**Sus scrofa Cleavage and polyadenylation specific factor 1 (CPSF1)**

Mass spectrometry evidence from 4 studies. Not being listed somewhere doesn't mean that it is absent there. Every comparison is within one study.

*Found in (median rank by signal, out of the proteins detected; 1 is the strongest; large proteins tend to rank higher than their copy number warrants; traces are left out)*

• pancreatic ductal organoids [no. 2300 of 8300 (1 study)]
• granulosa cells [no. 1900 of 4300 (1 study)]
• peripheral blood mononuclear cells [no. 1700 of 2800 (1 study)]
• pancreas [no. 3000 of 6900 (1 study)]